Nonanoic acid

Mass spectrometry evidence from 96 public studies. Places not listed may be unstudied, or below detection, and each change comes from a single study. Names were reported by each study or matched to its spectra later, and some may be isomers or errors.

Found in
blood plasma (Homo sapiens) [12 studies]
liver (Mus musculus) [7 studies]
blood serum (Mus musculus) [7 studies]
blood serum (Homo sapiens) [4 studies]
blood plasma (Mus musculus) [4 studies]
feces (Mus musculus) [4 studies]
gastrocnemius muscle (Mus musculus) [3 studies]
bone marrow-derived macrophages (Mus musculus) [3 studies]
liver (Homo sapiens) [2 studies]
saliva (Homo sapiens) [2 studies]
skeletal muscle (Mus musculus) [2 studies]
red blood cells (Mus musculus) [2 studies]
eggs (Aedes albopictus) [1 study]
whole larvae (Centroptilum triangulifer) [1 study]
root (Cynodon transvaalensis with Belonolaimus longicaudatus) [1 study]
larva (Danio rerio) [1 study]
cultured cells (Escherichia coli) [1 study]
colonized wood (Exidia glandulosa with Fagus sylvatica) [1 study]
pancreas (Homo sapiens) [1 study]
scalp (Homo sapiens) [1 study]
pancreatic cyst fluid (Homo sapiens) [1 study]
fibroblasts (Homo sapiens) [1 study]
xenograft tumor (Homo sapiens with Mus musculus) [1 study]
amniotic fluid (Homo sapiens) [1 study]
colorectal cancer cells (Homo sapiens) [1 study]
rectal tumor (Homo sapiens) [1 study]
red blood cells (Homo sapiens) [1 study]
JHOC-5 cells (Homo sapiens) [1 study]
U2OS cells (Homo sapiens) [1 study]
HEK293T cells (Homo sapiens) [1 study]
IMR-90 cells (Homo sapiens) [1 study]
urine (Homo sapiens) [1 study]
pupa (Megachile rotundata) [1 study]
colonized wood (Mucidula mucida with Fagus sylvatica) [1 study]
gut (Mus musculus) [1 study]
hindbrain (Mus musculus) [1 study]
glioblastoma neurospheres (Mus musculus) [1 study]
placenta (Mus musculus) [1 study]
lung (Mus musculus) [1 study]
blood (Mus musculus) [1 study]
CD8+ T cells (Mus musculus) [1 study]
soft tissue sarcoma (Mus musculus) [1 study]
brown adipose tissue (Mus musculus) [1 study]
cecum (Mus musculus) [1 study]
cecum (Mus musculus with microbial community) [1 study]
heart ventricle (Mus musculus) [1 study]
subcutaneous adipose tissue (Mus musculus) [1 study]
cecal contents (Mus musculus) [1 study]
peripheral blood mononuclear cells (Mus musculus) [1 study]
spleen macrophages (Mus musculus) [1 study]
liver macrophages (Mus musculus) [1 study]
extraocular muscle (Mus musculus) [1 study]
quadriceps muscle (Mus musculus) [1 study]
feces (Mus musculus with Limosilactobacillus reuteri) [1 study]
spleen (Mus musculus) [1 study]
bone marrow-derived macrophages (Mus musculus with Escherichia coli) [1 study]
3T3-L1 cells (Mus musculus) [1 study]
skeletal muscle (Oryctolagus cuniculus) [1 study]
rumen fluid (Ovis aries) [1 study]
cultured cells (Porphyromonas gingivalis) [1 study]
brain (Rattus norvegicus) [1 study]
amniotic fluid (Rattus norvegicus) [1 study]
liver (Rattus norvegicus) [1 study]
urine (Rattus norvegicus) [1 study]
cerebral cortex (Rattus norvegicus) [1 study]
blood plasma (Rattus norvegicus) [1 study]
cultured cells (Streptococcus gordonii) [1 study]
cultured cells (Streptococcus mutans) [1 study]
cultured cells (Streptococcus oralis) [1 study]
gut (microbial community with Mus musculus) [1 study]
small intestine contents (microbial community with Mus musculus) [1 study]
cecal contents (microbial community with Mus musculus) [1 study]
feces (microbial community with Homo sapiens) [1 study]

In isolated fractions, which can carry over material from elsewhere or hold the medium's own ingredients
leaf, apoplastic fluid (Arabidopsis thaliana) [1 study]
HL-1 cells, culture medium (Mus musculus) [1 study]

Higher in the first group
Idh3b siRNA vs control siRNA, day 7 of differentiation [mouse 3T3-L1 cells]: 1.6x (n=3)
streptomycin treatment vs untreated [lower small intestine contents of adult C57BL/6 mice]: 2.9x (n=4)
high-salt diet (4.0% NaCl) for 14 days vs low-salt diet (0.4% NaCl) [overnight urine of adult Sprague-Dawley rats]: 3.7x (n=5)

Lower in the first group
MDI differentiation day 2 vs undifferentiated [mouse 3T3-L1 cells]: 1.8x (n=3)
MDI differentiation day 4 vs undifferentiated [mouse 3T3-L1 cells]: 2.6x (n=3)
MDI differentiation day 8 vs undifferentiated [mouse 3T3-L1 cells]: 4.1x (n=3)
day 7 of differentiation vs day 0, control siRNA [mouse 3T3-L1 cells]: 2.3x (n=3)
STZ plus high-fat diet (STAM) vs control at 7 weeks of age [serum of male C57BL/6 STAM-model mice at 7 weeks of age]: 1.7x (n=5)
fiber-rich diet vs fiber-free diet [cecal contents of specific-pathogen-free female BALB/c mice]: 1.7x (n=4)
fiber-rich vs fiber-free diet, both colonized with 14SM [cecal contents of BALB/c mice colonized with a 14-member synthetic human gut microbiota]: 2.4x (n=4)
melanized pupae vs red-eye pupae [whole pupae of the alfalfa leafcutting bee Megachile rotundata]: 1.5x (n=20)